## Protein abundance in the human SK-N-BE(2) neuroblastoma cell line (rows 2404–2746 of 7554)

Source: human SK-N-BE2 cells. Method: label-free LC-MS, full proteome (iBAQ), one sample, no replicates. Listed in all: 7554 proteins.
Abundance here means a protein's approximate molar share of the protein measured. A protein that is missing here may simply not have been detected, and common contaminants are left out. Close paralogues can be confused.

2404. POMP [Q9Y244] | 44 ppm
2405. PSMG2 [Q969U7] | 44 ppm
2406. REL [Q04864] | 44 ppm
2407. SHOC2 [Q9UQ13] | 44 ppm
2408. ATL2 [Q8NHH9] | 44 ppm
2409. NOSIP [Q9Y314] | 44 ppm
2410. VPS36 [Q86VN1] | 44 ppm
2411. GDPD1 [Q8N9F7] | 44 ppm
2412. GFPT1 [Q06210] | 44 ppm
2413. STK39 [Q9UEW8] | 44 ppm
2414. RBFOX2 [O43251] | 44 ppm
2415. IPO8 [O15397] | 44 ppm
2416. DIMT1 [Q9UNQ2] | 44 ppm
2417. TSR1 [Q2NL82] | 44 ppm
2418. OSGEP [Q9NPF4] | 44 ppm
2419. WASH3P/WASH2P/WASHC1 [C4AMC7] | 44 ppm
2420. GPC6 [Q9Y625] | 44 ppm
2421. QNG1 [Q5T6V5] | 44 ppm
2422. SYMPK [Q92797] | 44 ppm
2423. PAPOLA [P51003] | 44 ppm
2424. NOVA1 [P51513] | 44 ppm
2425. TXLNA [P40222] | 44 ppm
2426. MLH1 [P40692] | 44 ppm
2427. GPN1 [Q9HCN4] | 44 ppm
2428. FNDC3A [Q9Y2H6] | 44 ppm
2429. TP53I11 [O14683] | 44 ppm
2430. EMC6 [Q9BV81] | 44 ppm
2431. MCRIP1 [C9JLW8] | 44 ppm
2432. OSBP [P22059] | 44 ppm
2433. PACSIN3 [Q9UKS6] | 43 ppm
2434. RHOT2 [Q8IXI1] | 43 ppm
2435. MFAP1 [P55081] | 43 ppm
2436. FN3KRP [Q9HA64] | 43 ppm
2437. AARS2 [Q5JTZ9] | 43 ppm
2438. PIP5K1A [Q99755] | 43 ppm
2439. TFCP2 [Q12800] | 43 ppm
2440. NCDN [Q9UBB6] | 43 ppm
2441. SCRIB [Q14160] | 43 ppm
2442. ARMC6 [Q6NXE6] | 43 ppm
2443. BRD3 [Q15059] | 43 ppm
2444. TSKU [Q8WUA8] | 43 ppm
2445. RHOT1 [Q8IXI2] | 43 ppm
2446. MARS2 [Q96GW9] | 43 ppm
2447. AGL [P35573] | 43 ppm
2448. TMEM106B [Q9NUM4] | 43 ppm
2449. MAN2B1 [O00754] | 43 ppm
2450. GIT2 [Q14161] | 43 ppm
2451. TIMM23/TIMM23B [O14925] | 43 ppm
2452. ATP6AP1 [Q15904] | 43 ppm
2453. EXOC4 [Q96A65] | 43 ppm
2454. NKRF [O15226] | 43 ppm
2455. FLAD1 [Q8NFF5] | 43 ppm
2456. TK1 [P04183] | 43 ppm
2457. CHTF18 [Q8WVB6] | 43 ppm
2458. GLG1 [Q92896] | 43 ppm
2459. ATXN2 [Q99700] | 43 ppm
2460. RAB24 [Q969Q5] | 43 ppm
2461. CD2AP [Q9Y5K6] | 43 ppm
2462. CRAT [P43155] | 42 ppm
2463. ALDH16A1 [Q8IZ83] | 42 ppm
2464. MSTO1 [Q9BUK6] | 42 ppm
2465. PALS2 [Q9NZW5] | 42 ppm
2466. PKN1 [Q16512] | 42 ppm
2467. HCLS1 [P14317] | 42 ppm
2468. TCF7 [P36402] | 42 ppm
2469. POLR2J/POLR2J2/POLR2J3 [P52435] | 42 ppm
2470. GTF2H3 [Q13889] | 42 ppm
2471. IFIT5 [Q13325] | 42 ppm
2472. CTSA [P10619] | 42 ppm
2473. RPS6KB1 [P23443] | 42 ppm
2474. MICAL1 [Q8TDZ2] | 42 ppm
2475. WIPF1 [O43516] | 42 ppm
2476. ADAM10 [O14672] | 42 ppm
2477. COQ9 [O75208] | 42 ppm
2478. ACTR1B [P42025] | 42 ppm
2479. HGH1 [Q9BTY7] | 42 ppm
2480. EXOC7 [Q9UPT5] | 42 ppm
2481. CCDC22 [O60826] | 42 ppm
2482. SRC [P12931] | 42 ppm
2483. ISCU [Q9H1K1] | 42 ppm
2484. PGM1 [P36871] | 42 ppm
2485. RIOX2 [Q8IUF8] | 42 ppm
2486. PRIM1 [P49642] | 42 ppm
2487. RELA [Q04206] | 42 ppm
2488. FOXK2 [Q01167] | 42 ppm
2489. CERT1 [Q9Y5P4] | 41 ppm
2490. NDRG1 [Q92597] | 41 ppm
2491. DBR1 [Q9UK59] | 41 ppm
2492. AGO2 [Q9UKV8] | 41 ppm
2493. GMPPA [Q96IJ6] | 41 ppm
2494. POLD2 [P49005] | 41 ppm
2495. ITGA1 [P56199] | 41 ppm
2496. PYCR3 [Q53H96] | 41 ppm
2497. EARS2 [Q5JPH6] | 41 ppm
2498. PTPN1 [P18031] | 41 ppm
2499. SPTLC1 [O15269] | 41 ppm
2500. MAP4K4 [O95819] | 41 ppm
2501. NFS1 [Q9Y697] | 41 ppm
2502. LARP4B [Q92615] | 41 ppm
2503. PPP6R3 [Q5H9R7] | 41 ppm
2504. PLBD2 [Q8NHP8] | 41 ppm
2505. SLC25A15 [Q9Y619] | 41 ppm
2506. RNASEH2A [O75792] | 41 ppm
2507. AGPAT5 [Q9NUQ2] | 41 ppm
2508. PUS1 [Q9Y606] | 41 ppm
2509. NCBP2 [P52298] | 41 ppm
2510. RBM15 [Q96T37] | 41 ppm
2511. SMAD2 [Q15796] | 41 ppm
2512. ANLN [Q9NQW6] | 41 ppm
2513. OSBPL8 [Q9BZF1] | 41 ppm
2514. DCLK1 [O15075] | 41 ppm
2515. TDRKH [Q9Y2W6] | 41 ppm
2516. VTI1B [Q9UEU0] | 41 ppm
2517. RPP30 [P78346] | 41 ppm
2518. TUBGCP2 [Q9BSJ2] | 41 ppm
2519. NADK2 [Q4G0N4] | 41 ppm
2520. SEC24B [O95487] | 41 ppm
2521. CLUH [O75153] | 41 ppm
2522. AP3B2 [Q13367] | 41 ppm
2523. MRPS11 [P82912] | 41 ppm
2524. RGS10 [O43665] | 41 ppm
2525. NAXD [Q8IW45] | 40 ppm
2526. CLPX [O76031] | 40 ppm
2527. SMARCC1 [Q92922] | 40 ppm
2528. UPF3B [Q9BZI7] | 40 ppm
2529. GNA13 [Q14344] | 40 ppm
2530. RHOG [P84095] | 40 ppm
2531. SPATS2L [Q9NUQ6] | 40 ppm
2532. GET4 [Q7L5D6] | 40 ppm
2533. CMBL [Q96DG6] | 40 ppm
2534. RUFY3 [Q7L099] | 40 ppm
2535. UQCRH [P07919] | 40 ppm
2536. CDC123 [O75794] | 40 ppm
2537. MTPAP [Q9NVV4] | 40 ppm
2538. FBXO7 [Q9Y3I1] | 40 ppm
2539. NPTN [Q9Y639] | 40 ppm
2540. SNAP23 [O00161] | 40 ppm
2541. THOC6 [Q86W42] | 40 ppm
2542. GOLIM4 [O00461] | 40 ppm
2543. SNAP91 [O60641] | 40 ppm
2544. RNMT [O43148] | 40 ppm
2545. RABGAP1 [Q9Y3P9] | 40 ppm
2546. CTNNBL1 [Q8WYA6] | 40 ppm
2547. NACC1 [Q96RE7] | 40 ppm
2548. AK6 [Q9Y3D8] | 40 ppm
2549. AKT1S1 [Q96B36] | 40 ppm
2550. JUP [P14923] | 40 ppm
2551. MTRES1 [Q9P0P8] | 40 ppm
2552. NAPG [Q99747] | 40 ppm
2553. DLG1 [Q12959] | 40 ppm
2554. BLMH [Q13867] | 40 ppm
2555. TUBGCP3 [Q96CW5] | 39 ppm
2556. FNTA [P49354] | 39 ppm
2557. GTF2E2 [P29084] | 39 ppm
2558. TAPBP [O15533] | 39 ppm
2559. PUDP [Q08623] | 39 ppm
2560. POLR1A [O95602] | 39 ppm
2561. UBP1 [Q9NZI7] | 39 ppm
2562. RPRD2 [Q5VT52] | 39 ppm
2563. GPKOW [Q92917] | 39 ppm
2564. CNOT7 [Q9UIV1] | 39 ppm
2565. TACO1 [Q9BSH4] | 39 ppm
2566. STAU2 [Q9NUL3] | 39 ppm
2567. PSMB10 [P40306] | 39 ppm
2568. VPS33A [Q96AX1] | 39 ppm
2569. VWA8 [A3KMH1] | 39 ppm
2570. RBMS3 [Q6XE24] | 39 ppm
2571. NUDT1 [P36639] | 39 ppm
2572. NDUFV1 [P49821] | 39 ppm
2573. RABEP2 [Q9H5N1] | 39 ppm
2574. SLC18A2 [Q05940] | 39 ppm
2575. MEX3A [A1L020] | 39 ppm
2576. PLS3 [P13797] | 39 ppm
2577. CEPT1 [Q9Y6K0] | 39 ppm
2578. ACBD6 [Q9BR61] | 39 ppm
2579. HEXA [P06865] | 39 ppm
2580. SSU72 [Q9NP77] | 39 ppm
2581. GCLC [P48506] | 39 ppm
2582. DNAAF10 [Q96MX6] | 39 ppm
2583. SEC16A [O15027] | 39 ppm
2584. PIP4K2A [P48426] | 39 ppm
2585. NUDT11/NUDT10 [Q96G61] | 39 ppm
2586. GATB [O75879] | 39 ppm
2587. GNG4 [P50150] | 39 ppm
2588. NOC2L [Q9Y3T9] | 39 ppm
2589. POLD1 [P28340] | 38 ppm
2590. PSMD10 [O75832] | 38 ppm
2591. TPX2 [Q9ULW0] | 38 ppm
2592. ITPR1 [Q14643] | 38 ppm
2593. PDS5B [Q9NTI5] | 38 ppm
2594. NCAM2 [O15394] | 38 ppm
2595. NUDT2 [P50583] | 38 ppm
2596. OTULIN [Q96BN8] | 38 ppm
2597. SRSF9 [Q13242] | 38 ppm
2598. IGF1R [P08069] | 38 ppm
2599. ABCB1 [P08183] | 38 ppm
2600. ZMYND8 [Q9ULU4] | 38 ppm
2601. CCDC50 [Q8IVM0] | 38 ppm
2602. TCF12 [Q99081] | 38 ppm
2603. CBFB [Q13951] | 38 ppm
2604. POGLUT1 [Q8NBL1] | 38 ppm
2605. GHDC [Q8N2G8] | 38 ppm
2606. ARHGEF1 [Q92888] | 38 ppm
2607. NIPA1 [Q7RTP0] | 38 ppm
2608. DDAH2 [O95865] | 38 ppm
2609. MPG [P29372] | 38 ppm
2610. CWC27 [Q6UX04] | 38 ppm
2611. DHCR24 [Q15392] | 38 ppm
2612. ITGB2 [P05107] | 38 ppm
2613. ZFAND1 [Q8TCF1] | 38 ppm
2614. EXOC2 [Q96KP1] | 38 ppm
2615. CCDC43 [Q96MW1] | 38 ppm
2616. RCOR1 [Q9UKL0] | 38 ppm
2617. CHEK1 [O14757] | 38 ppm
2618. RFXAP [O00287] | 38 ppm
2619. LETM1 [O95202] | 38 ppm
2620. METTL13 [Q8N6R0] | 38 ppm
2621. RNPS1 [Q15287] | 38 ppm
2622. TMUB1 [Q9BVT8] | 38 ppm
2623. POFUT1 [Q9H488] | 38 ppm
2624. VRK1 [Q99986] | 38 ppm
2625. RAB4A [P20338] | 38 ppm
2626. MMTAG2 [Q9BU76] | 38 ppm
2627. ARL2BP [Q9Y2Y0] | 38 ppm
2628. TRAM1 [Q15629] | 38 ppm
2629. PPM1B [O75688] | 38 ppm
2630. LSM1 [O15116] | 37 ppm
2631. UFSP2 [Q9NUQ7] | 37 ppm
2632. RCOR2 [Q8IZ40] | 37 ppm
2633. UNC119B [A6NIH7] | 37 ppm
2634. BAG2 [O95816] | 37 ppm
2635. CHDH [Q8NE62] | 37 ppm
2636. CDH2 [P19022] | 37 ppm
2637. SMARCE1 [Q969G3] | 37 ppm
2638. PCID2 [Q5JVF3] | 37 ppm
2639. CRTAP [O75718] | 37 ppm
2640. GTF3C1 [Q12789] | 37 ppm
2641. MDK [P21741] | 37 ppm
2642. GABPA [Q06546] | 37 ppm
2643. PITRM1 [Q5JRX3] | 37 ppm
2644. CHMP6 [Q96FZ7] | 37 ppm
2645. LUM [P51884] | 37 ppm
2646. CERS2 [Q96G23] | 37 ppm
2647. CUTC [Q9NTM9] | 37 ppm
2648. KIF4A [O95239] | 37 ppm
2649. STX4 [Q12846] | 37 ppm
2650. WDR4 [P57081] | 37 ppm
2651. VPS4B [O75351] | 37 ppm
2652. CTR9 [Q6PD62] | 37 ppm
2653. RWDD1 [Q9H446] | 37 ppm
2654. PSME3IP1 [Q9GZU8] | 37 ppm
2655. EVL [Q9UI08] | 37 ppm
2656. OGA [O60502] | 37 ppm
2657. YY1 [P25490] | 37 ppm
2658. PSMB9 [P28065] | 37 ppm
2659. ACAP2 [Q15057] | 37 ppm
2660. Uncharacterized protein FLJ45252 (Q6ZSR9) | 37 ppm
2661. TBL3 [Q12788] | 37 ppm
2662. PDXDC1 [Q6P996] | 37 ppm
2663. SIRT5 [Q9NXA8] | 37 ppm
2664. BABAM2 [Q9NXR7] | 37 ppm
2665. POGLUT2 [Q6UW63] | 37 ppm
2666. CCDC93 [Q567U6] | 37 ppm
2667. TXLNG [Q9NUQ3] | 37 ppm
2668. CHMP2A [O43633] | 37 ppm
2669. SHC1 [P29353] | 37 ppm
2670. SCAF8 [Q9UPN6] | 37 ppm
2671. RSU1 [Q15404] | 37 ppm
2672. FBXO22 [Q8NEZ5] | 37 ppm
2673. NUDT3 [O95989] | 37 ppm
2674. RAB21 [Q9UL25] | 37 ppm
2675. RTL1 [A6NKG5] | 37 ppm
2676. NR2C2 [P49116] | 37 ppm
2677. PPCS [Q9HAB8] | 37 ppm
2678. MRPL58 [Q14197] | 37 ppm
2679. NPLOC4 [Q8TAT6] | 37 ppm
2680. PRPSAP2 [O60256] | 37 ppm
2681. COG5 [Q9UP83] | 36 ppm
2682. BICD2 [Q8TD16] | 36 ppm
2683. NEDD8-MDP1 [E9PL57] | 36 ppm
2684. BCL2L13 [Q9BXK5] | 36 ppm
2685. FDXR [P22570] | 36 ppm
2686. CISD3 [P0C7P0] | 36 ppm
2687. PRKAR2B [P31323] | 36 ppm
2688. GEMIN2 [O14893] | 36 ppm
2689. SCYL1 [Q96KG9] | 36 ppm
2690. ANKMY2 [Q8IV38] | 36 ppm
2691. ACSF3 [Q4G176] | 36 ppm
2692. CHAMP1 [Q96JM3] | 36 ppm
2693. DPYD [Q12882] | 36 ppm
2694. DBT [P11182] | 36 ppm
2695. FLOT2 [Q14254] | 36 ppm
2696. AAMP [Q13685] | 36 ppm
2697. ATP2C1 [P98194] | 36 ppm
2698. ZFP36L2 [P47974] | 36 ppm
2699. MRPS15 [P82914] | 36 ppm
2700. MAPK14 [Q16539] | 36 ppm
2701. MBD3 [O95983] | 36 ppm
2702. PDF [Q9HBH1] | 36 ppm
2703. HSD17B8 [Q92506] | 36 ppm
2704. DCAKD [Q8WVC6] | 36 ppm
2705. PAF1 [Q8N7H5] | 36 ppm
2706. CBR4 [Q8N4T8] | 36 ppm
2707. C9orf78 [Q9NZ63] | 36 ppm
2708. PNN [Q9H307] | 36 ppm
2709. OGFOD1 [Q8N543] | 36 ppm
2710. BSCL2 [Q96G97] | 36 ppm
2711. SATB1 [Q01826] | 36 ppm
2712. SMARCD1 [Q96GM5] | 36 ppm
2713. TFIP11 [Q9UBB9] | 36 ppm
2714. CUEDC2 [Q9H467] | 36 ppm
2715. SNAPIN [O95295] | 36 ppm
2716. EXOC5 [O00471] | 36 ppm
2717. STX10 [O60499] | 36 ppm
2718. SEPTIN10 [Q9P0V9] | 36 ppm
2719. ATP1A3 [P13637] | 36 ppm
2720. RCOR3 [Q9P2K3] | 36 ppm
2721. XPO4 [Q9C0E2] | 36 ppm
2722. DDX20 [Q9UHI6] | 35 ppm
2723. STAG2 [Q8N3U4] | 35 ppm
2724. PLRG1 [O43660] | 35 ppm
2725. PPIP5K2 [O43314] | 35 ppm
2726. IWS1 [Q96ST2] | 35 ppm
2727. NEDD1 [Q8NHV4] | 35 ppm
2728. ARFIP2 [P53365] | 35 ppm
2729. NECAP1 [Q8NC96] | 35 ppm
2730. SDR39U1 [Q9NRG7] | 35 ppm
2731. CRNKL1 [Q9BZJ0] | 35 ppm
2732. SMAP2 [Q8WU79] | 35 ppm
2733. SUPV3L1 [Q8IYB8] | 35 ppm
2734. MRRF [Q96E11] | 35 ppm
2735. MRPL50 [Q8N5N7] | 35 ppm
2736. BCLAF1 [Q9NYF8] | 35 ppm
2737. UBR4 [Q5T4S7] | 35 ppm
2738. HLTF [Q14527] | 35 ppm
2739. SKIC2 [Q15477] | 35 ppm
2740. NUDT19 [A8MXV4] | 35 ppm
2741. MLEC [Q14165] | 35 ppm
2742. ASH2L [Q9UBL3] | 35 ppm
2743. ABHD11 [Q8NFV4] | 35 ppm
2744. DNM1 [Q05193] | 35 ppm
2745. TFB1M [Q8WVM0] | 35 ppm
2746. LPCAT3 [Q6P1A2] | 35 ppm